**Os08g0135900, Tryptophan synthase in Oryza sativa [A3BPF1]**

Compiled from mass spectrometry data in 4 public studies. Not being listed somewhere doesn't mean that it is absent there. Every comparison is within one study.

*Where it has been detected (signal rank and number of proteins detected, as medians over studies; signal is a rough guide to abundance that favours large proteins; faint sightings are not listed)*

seed [no. 780 of 6000 (1 study)]
leaf [no. 910 of 7500 (3 studies, 600 to 1200)]
seedling [no. 1400 of 4200 (1 study)]

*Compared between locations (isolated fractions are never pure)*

seed vs leaf, in Oryza sativa: 1.5x higher (n=3)